# Drosophila melanogaster Dmel\CG4853, FI05912p

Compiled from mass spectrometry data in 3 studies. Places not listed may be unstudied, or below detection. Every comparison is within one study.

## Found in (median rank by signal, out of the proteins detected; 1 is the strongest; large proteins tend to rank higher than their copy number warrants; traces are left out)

prepupa — rank 4400 of 6900 (1 study)

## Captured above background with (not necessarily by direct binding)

formaldehyde crosslinked vs non-crosslinked [oligo-dT polyA+ RNA pull-downs from Drosophila S2 cells]: quantified only in FA (n=3)
MIM-Emerald pull-down vs yw control pull-down [anti-GFP pull-downs from salivary glands of third instar Drosophila melanogaster larvae]: 3.7× (n=4)